Title: Proteome of whole human telencephalic organoids at day 60 compared with day 40 (1 to 319 of 638)

Human embryonic stem cell-derived brain organoids patterned toward dorsal forebrain were collected intact at day 40 and day 60 of culture and compared by tandem-mass-tag proteomics. During this window cortical progenitors actively generate neurons. Early dorsalization relies on Wnt signalling, induced here by brief GSK3 inhibition with CHIR99021.

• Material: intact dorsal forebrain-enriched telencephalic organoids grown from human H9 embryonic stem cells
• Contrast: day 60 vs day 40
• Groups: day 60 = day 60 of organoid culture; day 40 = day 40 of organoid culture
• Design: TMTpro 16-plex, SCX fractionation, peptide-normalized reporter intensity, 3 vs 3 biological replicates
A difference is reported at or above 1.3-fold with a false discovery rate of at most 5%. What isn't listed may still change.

Of 5898 proteins compared, 363 were higher and 275 lower in “day 60” than in “day 40”.

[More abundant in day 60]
• VSNL1 – Visinin-like protein 1 | 2.8×
• NPR3 – Atrial natriuretic peptide receptor 3 | 2.7×
• CPNE6 – Copine-6 | 2.6×
• NFIB – Nuclear factor 1 B-type | 2.5×
• FABP1 – Fatty acid-binding protein, liver | 2.5×
• CYRIA – CYFIP-related Rac1 interactor A | 2.4×
• RCAN1 – Calcipressin-1 | 2.3×
• EPB41L3 – Band 4.1-like protein 3 | 2.2×
• ZBTB18 – Zinc finger and BTB domain-containing protein 18 | 2.2×
• PDE2A – cGMP-dependent 3',5'-cyclic phosphodiesterase | 2.2×
• DACT1 – Dapper homolog 1 | 2.2×
• PHYHIP – Phytanoyl-CoA hydroxylase-interacting protein | 2.2×
• SHISA2 – Protein shisa-2 homolog | 2.1×
• SEZ6 – Seizure protein 6 homolog | 2.1×
• FABP3 – Fatty acid-binding protein, heart | 2×
• CORO2B – Coronin-2B | 2×
• SYN3 – Synapsin-3 | 2×
• CDH13 – Cadherin-13 | 2×
• LIPG – Endothelial lipase | 2×
• VGF – Neurosecretory protein VGF | 2×
• CAMKV – CaM kinase-like vesicle-associated protein | 2×
• PLGRKT – Plasminogen receptor (KT) | 1.9×
• PTN – Pleiotrophin | 1.9×
• EFNB2 – Ephrin-B2 | 1.9×
• MGARP – Protein MGARP | 1.9×
• GPM6A – Neuronal membrane glycoprotein M6-a | 1.9×
• NEUROD2 – Neurogenic differentiation factor 2 | 1.9×
• SLC1A3 – Excitatory amino acid transporter 1 | 1.9×
• DLGAP1 – Disks large-associated protein 1 | 1.8×
• GRIA3 – Glutamate receptor 3 | 1.8×
• NFIC – Nuclear factor 1 C-type | 1.8×
• AK5 – Adenylate kinase isoenzyme 5 | 1.8×
• OPCML – Opioid-binding protein/cell adhesion molecule | 1.8×
• GPD1L – Glycerol-3-phosphate dehydrogenase 1-like protein | 1.8×
• FABP7 – Fatty acid-binding protein, brain | 1.8×
• CAMK2B – Calcium/calmodulin-dependent protein kinase type II subunit beta | 1.8×
• NCAM2 – Neural cell adhesion molecule 2 | 1.8×
• CARMIL3 – Capping protein, Arp2/3 and myosin-I linker protein 3 | 1.8×
• PLXNA2 – Plexin-A2 | 1.8×
• PLXND1 – Plexin-D1 | 1.8×
• TAGLN2 – Transgelin-2 | 1.8×
• IFI16 – Gamma-interferon-inducible protein 16 | 1.8×
• BRINP1 – BMP/retinoic acid-inducible neural-specific protein 1 | 1.8×
• LRRTM2 – Leucine-rich repeat transmembrane neuronal protein 2 | 1.8×
• TTC9B – Tetratricopeptide repeat protein 9B | 1.7×
• SULT4A1 – Sulfotransferase 4A1 | 1.7×
• GAP43 – Neuromodulin | 1.7×
• PITPNC1 – Cytoplasmic phosphatidylinositol transfer protein 1 | 1.7×
• NGEF – Ephexin-1 | 1.7×
• AMER2 – APC membrane recruitment protein 2 | 1.7×
• EPHA5 – Ephrin type-A receptor 5 | 1.7×
• XPR1 – Solute carrier family 53 member 1 | 1.7×
• DYNC1I1 – Cytoplasmic dynein 1 intermediate chain 1 | 1.7×
• ACSS1 – Acetyl-coenzyme A synthetase 2-like, mitochondrial | 1.7×
• GRIK3 – Glutamate receptor ionotropic, kainate 3 | 1.7×
• SYT1 – Synaptotagmin-1 | 1.7×
• SCG2 – Secretogranin-2 | 1.7×
• SOX5 – Transcription factor SOX-5 | 1.7×
• REEP1 – Receptor expression-enhancing protein 1 | 1.7×
• GRIA1 – Glutamate receptor 1 | 1.7×
• SFXN3 – Sideroflexin-3 | 1.7×
• EEF1A2 – Elongation factor 1-alpha 2 | 1.7×
• RALGPS1 – Ras-specific guanine nucleotide-releasing factor RalGPS1 | 1.7×
• NCAM1 – Neural cell adhesion molecule 1 | 1.7×
• SYN1 – Synapsin-1 | 1.7×
• NCS1 – Neuronal calcium sensor 1 | 1.7×
• CNTN1 – Contactin-1 | 1.7×
• L1CAM – Neural cell adhesion molecule L1 | 1.7×
• HSPB1 – Heat shock protein beta-1 | 1.7×
• CLVS1 – Clavesin-1 | 1.7×
• PDE1A – Dual specificity calcium/calmodulin-dependent 3',5'-cyclic nucleotide phosphodiesterase 1A | 1.7×
• WBP2 – WW domain-binding protein 2 | 1.6×
• FRMD4B – FERM domain-containing protein 4B | 1.6×
• ATP6V1G2 – V-type proton ATPase subunit G 2 | 1.6×
• THSD7A – Thrombospondin type-1 domain-containing protein 7A | 1.6×
• SNAP91 – Clathrin coat assembly protein AP180 | 1.6×
• SYN2 – Synapsin-2 | 1.6×
• NBEA – Neurobeachin | 1.6×
• ISLR2 – Immunoglobulin superfamily containing leucine-rich repeat protein 2 | 1.6×
• SCG3 – Secretogranin-3 | 1.6×
• RAB3A – Ras-related protein Rab-3A | 1.6×
• CHGA – Chromogranin-A | 1.6×
• SNCB – Beta-synuclein | 1.6×
• WDR47 – WD repeat-containing protein 47 | 1.6×
• SSTR2 – Somatostatin receptor type 2 | 1.6×
• SLC1A2 – Excitatory amino acid transporter 2 | 1.6×
• IGSF3 – Immunoglobulin superfamily member 3 | 1.6×
• NFIX – Nuclear factor 1 X-type | 1.6×
• ETFRF1 – Electron transfer flavoprotein regulatory factor 1 | 1.6×
• PCK2 – Phosphoenolpyruvate carboxykinase [GTP], mitochondrial | 1.6×
• DIRAS2 – GTP-binding protein Di-Ras2 | 1.6×
• TP53I11 – Tumor protein p53-inducible protein 11 | 1.6×
• SH3GL2 – Endophilin-A1 | 1.6×
• CPLX2 – Complexin-2 | 1.6×
• TSPO – Translocator protein | 1.6×
• PRKCE – Protein kinase C epsilon type | 1.6×
• SPOCK1 – Testican-1 | 1.6×
• GNAI1 – Guanine nucleotide-binding protein G(i) subunit alpha-1 | 1.6×
• SYNGR3 – Synaptogyrin-3 | 1.6×
• SV2A – Synaptic vesicle glycoprotein 2A | 1.6×
• ANKRD44 – Serine/threonine-protein phosphatase 6 regulatory ankyrin repeat subunit B | 1.6×
• KAZN – Kazrin | 1.6×
• IGFBPL1 – Insulin-like growth factor-binding protein-like 1 | 1.6×
• NDUFC1 – NADH dehydrogenase [ubiquinone] 1 subunit C1, mitochondrial | 1.5×
• SAT2 – Thialysine N-epsilon-acetyltransferase | 1.5×
• AFAP1 – Actin filament-associated protein 1 | 1.5×
• TMOD2 – Tropomodulin-2 | 1.5×
• GFOD1 – Glucose-fructose oxidoreductase domain-containing protein 1 | 1.5×
• TMEM120A – Transmembrane protein 120A | 1.5×
• SEPTIN4 – Septin-4 | 1.5×
• SHTN1 – Shootin-1 | 1.5×
• SEPTIN5 – Septin-5 | 1.5×
• NAPB – Beta-soluble NSF attachment protein | 1.5×
• CAP2 – Adenylyl cyclase-associated protein 2 | 1.5×
• CCN1 – CCN family member 1 | 1.5×
• OSBPL10 – Oxysterol-binding protein-related protein 10 | 1.5×
• SLC25A4 – ADP/ATP translocase 1 | 1.5×
• C2CD2L – Phospholipid transfer protein C2CD2L | 1.5×
• SLIT1 – Slit homolog 1 protein | 1.5×
• TCEAL5 – Transcription elongation factor A protein-like 5 | 1.5×
• CLVS2 – Clavesin-2 | 1.5×
• AKT3 – RAC-gamma serine/threonine-protein kinase | 1.5×
• STXBP1 – Syntaxin-binding protein 1 | 1.5×
• GRK5 – G protein-coupled receptor kinase 5 | 1.5×
• PREX1 – Phosphatidylinositol 3,4,5-trisphosphate-dependent Rac exchanger 1 protein | 1.5×
• CHRDL1 – Chordin-like protein 1 | 1.5×
• BCL11B – B-cell lymphoma/leukemia 11B | 1.5×
• NECAP1 – Adaptin ear-binding coat-associated protein 1 | 1.5×
• NRCAM – Neuronal cell adhesion molecule | 1.5×
• STX1A – Syntaxin-1A | 1.5×
• FABP5 – Fatty acid-binding protein 5 | 1.5×
• BLVRA – Biliverdin reductase A | 1.5×
• HPCAL1 – Hippocalcin-like protein 1 | 1.5×
• CYCS – Cytochrome c | 1.5×
• MTURN – Maturin | 1.5×
• GNG4 – Guanine nucleotide-binding protein G(I)/G(S)/G(O) subunit gamma-4 | 1.5×
• ARG2 – Arginase-2, mitochondrial | 1.5×
• MORN4 – MORN repeat-containing protein 4 | 1.5×
• SPIRE1 – Protein spire homolog 1 | 1.5×
• RTN4RL1 – Reticulon-4 receptor-like 1 | 1.5×
• MAOA – Amine oxidase [flavin-containing] A | 1.5×
• NDUFB8 – NADH dehydrogenase [ubiquinone] 1 beta subcomplex subunit 8, mitochondrial | 1.5×
• IDH3G – Isocitrate dehydrogenase [NAD] subunit gamma, mitochondrial | 1.5×
• STX1B – Syntaxin-1B | 1.5×
• FGFBP3 – Fibroblast growth factor-binding protein 3 | 1.5×
• NDUFB1 – NADH dehydrogenase [ubiquinone] 1 beta subcomplex subunit 1 | 1.5×
• GLRX – Glutaredoxin-1 | 1.5×
• PRKACB – cAMP-dependent protein kinase catalytic subunit beta | 1.5×
• OCIAD2 – OCIA domain-containing protein 2 | 1.5×
• LZTS1 – Leucine zipper putative tumor suppressor 1 | 1.5×
• NEDD4L – E3 ubiquitin-protein ligase NEDD4-like | 1.5×
• NR4A3 – Nuclear receptor subfamily 4 group A member 3 | 1.5×
• RAB22A – Ras-related protein Rab-22A | 1.5×
• PEA15 – Astrocytic phosphoprotein PEA-15 | 1.5×
• CTTNBP2 – Cortactin-binding protein 2 | 1.5×
• SYP – Synaptophysin | 1.5×
• BASP1 – Brain acid soluble protein 1 | 1.5×
• PNPLA8 – Calcium-independent phospholipase A2-gamma | 1.5×
• STXBP6 – Syntaxin-binding protein 6 | 1.5×
• GNAO1 – Guanine nucleotide-binding protein G(o) subunit alpha | 1.5×

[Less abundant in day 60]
• WNT8B – Protein Wnt-8b | 4.4×
• GJA1 – Gap junction alpha-1 protein | 3.8×
• CRABP2 – Cellular retinoic acid-binding protein 2 | 3.3×
• PLS3 – Plastin-3 | 3.2×
• LRRN1 – Leucine-rich repeat neuronal protein 1 | 3.2×
• WLS – Protein wntless homolog | 3.1×
• CALB1 – Calbindin | 3×
• ZNF521 – Zinc finger protein 521 | 2.7×
• LIN28A – Protein lin-28 homolog A | 2.7×
• TPBG – Trophoblast glycoprotein | 2.7×
• WNT5A – Protein Wnt-5a | 2.6×
• PDLIM5 – PDZ and LIM domain protein 5 | 2.5×
• TMEM164 – Transmembrane protein 164 | 2.4×
• RSPO2 – R-spondin-2 | 2.4×
• COL2A1 – Collagen alpha-1(II) chain | 2.4×
• ZNF503 – Zinc finger protein 503 | 2.4×
• DMRTA2 – Doublesex- and mab-3-related transcription factor A2 | 2.3×
• EFHD1 – EF-hand domain-containing protein D1 | 2.3×
• ROR2 – Tyrosine-protein kinase transmembrane receptor ROR2 | 2.2×
• RSPO3 – R-spondin-3 | 2.2×
• CA2 – Carbonic anhydrase 2 | 2.2×
• SLC5A6 – Sodium-dependent multivitamin transporter | 2.1×
• PCP4 – Calmodulin regulator protein PCP4 | 2.1×
• ZNF185 – Zinc finger protein 185 | 2×
• CACHD1 – VWFA and cache domain-containing protein 1 | 2×
• CNBP – CCHC-type zinc finger nucleic acid binding protein | 1.9×
• BUB1B – Mitotic checkpoint serine/threonine-protein kinase BUB1 beta | 1.9×
• SOX2 – Transcription factor SOX-2 | 1.9×
• TPPP3 – Tubulin polymerization-promoting protein family member 3 | 1.9×
• CKS1B – Cyclin-dependent kinases regulatory subunit 1 | 1.9×
• VAT1L – Synaptic vesicle membrane protein VAT-1 homolog-like | 1.8×
• CBX2 – Chromobox protein homolog 2 | 1.8×
• MEST – Mesoderm-specific transcript homolog protein | 1.8×
• PTPN13 – Tyrosine-protein phosphatase non-receptor type 13 | 1.8×
• SULF2 – Extracellular sulfatase Sulf-2 | 1.8×
• PCLAF – PCNA-associated factor | 1.8×
• FREM2 – FRAS1-related extracellular matrix protein 2 | 1.8×
• ATP11C – Phospholipid-transporting ATPase IG | 1.7×
• CEMIP2 – Cell surface hyaluronidase CEMIP2 | 1.7×
• MDK – Midkine | 1.7×
• RBKS – Ribokinase | 1.7×
• DLGAP5 – Disks large-associated protein 5 | 1.7×
• SHROOM2 – Protein Shroom2 | 1.7×
• BCAM – Basal cell adhesion molecule | 1.7×
• TIMELESS – Protein timeless homolog | 1.7×
• BCAT1 – Branched-chain-amino-acid aminotransferase, cytosolic | 1.7×
• ZFP36L1 – mRNA decay activator protein ZFP36L1 | 1.7×
• ZFP36L2 – mRNA decay activator protein ZFP36L2 | 1.7×
• TAGLN – Transgelin | 1.7×
• HAUS8 – HAUS augmin-like complex subunit 8 | 1.7×
• CHAF1A – Chromatin assembly factor 1 subunit A | 1.7×
• HMGA2 – High mobility group protein HMGI-C | 1.7×
• POLD3 – DNA polymerase delta subunit 3 | 1.7×
• WNT5B – Protein Wnt-5b | 1.7×
• CHAF1B – Chromatin assembly factor 1 subunit B | 1.6×
• EMX2 – Homeobox protein EMX2 | 1.6×
• GINS3 – DNA replication complex GINS protein PSF3 | 1.6×
• NDUFA4 – Cytochrome c oxidase subunit NDUFA4 | 1.6×
• SMARCC1 – SWI/SNF complex subunit SMARCC1 | 1.6×
• COL18A1 – Collagen alpha-1(XVIII) chain | 1.6×
• PLEKHA5 – Pleckstrin homology domain-containing family A member 5 | 1.6×
• FANCI – Fanconi anemia group I protein | 1.6×
• TPX2 – Targeting protein for Xklp2 | 1.6×
• COA4 – Cytochrome c oxidase assembly factor 4 homolog, mitochondrial | 1.6×
• PCNA – Proliferating cell nuclear antigen | 1.6×
• WDHD1 – WD repeat and HMG-box DNA-binding protein 1 | 1.6×
• ID4 – DNA-binding protein inhibitor ID-4 | 1.6×
• CRB2 – Protein crumbs homolog 2 | 1.6×
• AURKB – Aurora kinase B | 1.6×
• TYMS – Thymidylate synthase | 1.6×
• NUSAP1 – Nucleolar and spindle-associated protein 1 | 1.6×
• NDC80 – Kinetochore protein NDC80 homolog | 1.6×
• EPB41 – Protein 4.1 | 1.6×
• SLC2A1 – Solute carrier family 2, facilitated glucose transporter member 1 | 1.6×
• DAD1 – Dolichyl-diphosphooligosaccharide--protein glycosyltransferase subunit DAD1 | 1.6×
• PAWR – PRKC apoptosis WT1 regulator protein | 1.6×
• PRIM2 – DNA primase large subunit | 1.6×
• PIN4 – Peptidyl-prolyl cis-trans isomerase NIMA-interacting 4 | 1.6×
• YAP1 – Transcriptional coactivator YAP1 | 1.6×
• HELLS – Lymphoid-specific helicase | 1.6×
• GINS1 – DNA replication complex GINS protein PSF1 | 1.6×
• PSAT1 – Phosphoserine aminotransferase | 1.6×
• MKI67 – Proliferation marker protein Ki-67 | 1.5×
• NASP – Nuclear autoantigenic sperm protein | 1.5×
• CDK1 – Cyclin-dependent kinase 1 | 1.5×
• FKBP10 – Peptidyl-prolyl cis-trans isomerase FKBP10 | 1.5×
• KIF15 – Kinesin-like protein KIF15 | 1.5×
• DNAJC9 – DnaJ homolog subfamily C member 9 | 1.5×
• ENY2 – Transcription and mRNA export factor ENY2 | 1.5×
• DHFR – Dihydrofolate reductase | 1.5×
• HM13 – Signal peptide peptidase | 1.5×
• LIG1 – DNA ligase 1 | 1.5×
• HSD17B2 – 17-beta-hydroxysteroid dehydrogenase type 2 | 1.5×
• DUT – Deoxyuridine 5'-triphosphate nucleotidohydrolase, mitochondrial | 1.5×
• CCNB1 – G2/mitotic-specific cyclin-B1 | 1.5×
• EPHA4 – Ephrin type-A receptor 4 | 1.5×
• GLUL – Glutamine synthetase | 1.5×
• KIF4A – Chromosome-associated kinesin KIF4A | 1.5×
• EYA3 – Protein phosphatase EYA3 | 1.5×
• NES – Nestin | 1.5×
• UBE2C – Ubiquitin-conjugating enzyme E2 C | 1.5×
• EDF1 – Endothelial differentiation-related factor 1 | 1.5×
• MT-CO2 – Cytochrome c oxidase subunit 2 | 1.5×
• CXXC5 – CXXC-type zinc finger protein 5 | 1.5×
• TLE1 – Transducin-like enhancer protein 1 | 1.5×
• DNMT3A – DNA (cytosine-5)-methyltransferase 3A | 1.5×
• JPT2 – Jupiter microtubule associated homolog 2 | 1.5×
• UBE2E2 – Ubiquitin-conjugating enzyme E2 E2 | 1.5×
• ZFYVE16 – Zinc finger FYVE domain-containing protein 16 | 1.5×
• POLA1 – DNA polymerase alpha catalytic subunit | 1.5×
• CIP2A – Protein CIP2A | 1.5×
• AGA – N(4)-(beta-N-acetylglucosaminyl)-L-asparaginase | 1.5×
• STK33 – Serine/threonine-protein kinase 33 | 1.5×
• SLC23A2 – Solute carrier family 23 member 2 | 1.5×
• CYGB – Cytoglobin | 1.4×
• GKAP1 – G kinase-anchoring protein 1 | 1.4×
• EPHX2 – Bifunctional epoxide hydrolase 2 | 1.4×
• FLYWCH2 – FLYWCH family member 2 | 1.4×
• DNMT1 – DNA (cytosine-5)-methyltransferase 1 | 1.4×
• GFER – FAD-linked sulfhydryl oxidase ALR | 1.4×
• UHRF1 – E3 ubiquitin-protein ligase UHRF1 | 1.4×
• ZNF423 – Zinc finger protein 423 | 1.4×
• CHD7 – Chromodomain-helicase-DNA-binding protein 7 | 1.4×
• MAD2L1 – Mitotic spindle assembly checkpoint protein MAD2A | 1.4×
• DACH1 – Dachshund homolog 1 | 1.4×
• REPIN1 – DNA-binding protein REPIN1 | 1.4×
• NT5DC1 – 5'-nucleotidase domain-containing protein 1 | 1.4×
• ZNF644 – Zinc finger protein 644 | 1.4×
• XYLT1 – Xylosyltransferase 1 | 1.4×
• CEP131 – Centrosomal protein of 131 kDa | 1.4×
• GPATCH4 – G patch domain-containing protein 4 | 1.4×
• PKIG – cAMP-dependent protein kinase inhibitor gamma | 1.4×
• CDC20 – Cell division cycle protein 20 homolog | 1.4×
• TFAP4 – Transcription factor AP-4 | 1.4×
• MGA – MAX gene-associated protein | 1.4×
• FUT11 – GDP-fucose protein O-fucosyltransferase 4 | 1.4×
• KHDRBS2 – KH domain-containing, RNA-binding, signal transduction-associated protein 2 | 1.4×
• GINS4 – DNA replication complex GINS protein SLD5 | 1.4×
• MCM4 – DNA replication licensing factor MCM4 | 1.4×
• CROCC – Rootletin | 1.4×
• SLC39A1 – Zinc transporter ZIP1 | 1.4×
• INIP – SOSS complex subunit C | 1.4×
• COL4A6 – Collagen alpha-6(IV) chain | 1.4×
• CACNA2D2 – Voltage-dependent calcium channel subunit alpha-2/delta-2 | 1.4×
• TOP2A – DNA topoisomerase 2-alpha | 1.4×
• PYGO1 – Pygopus homolog 1 | 1.4×
• IRF3 – Interferon regulatory factor 3 | 1.4×
• PTMA – Prothymosin alpha | 1.4×
• WDR73 – Integrator complex assembly factor WDR73 | 1.4×
• TJAP1 – Tight junction-associated protein 1 | 1.4×
• PLEKHA7 – Pleckstrin homology domain-containing family A member 7 | 1.4×
• PSME3IP1 – PSME3-interacting protein | 1.4×
• IGF2BP1 – Insulin-like growth factor 2 mRNA-binding protein 1 | 1.4×
• MAPKAPK3 – MAP kinase-activated protein kinase 3 | 1.4×
• KIF22 – Kinesin-like protein KIF22 | 1.4×
• CCDC86 – Coiled-coil domain-containing protein 86 | 1.4×
• TMA7 – Translation machinery-associated protein 7 | 1.4×
• SPAG7 – Sperm-associated antigen 7 | 1.4×
• MAPK1IP1L – MAPK-interacting and spindle-stabilizing protein-like | 1.4×

Proteins rising at day 60 include the neuronal differentiation factors NEUROD2, ZBTB18 and NFIB, as well as synaptic and neurosecretory proteins such as SYN3 and VGF. Falling proteins include Wnt ligands and pathway components (WNT8B, WNT5A, WLS, RSPO2, RSPO3), the pluripotency-associated LIN28A and the progenitor factor SOX2. The comparison is of whole organoids, so shifts in the balance of progenitors and neurons drive much of the change.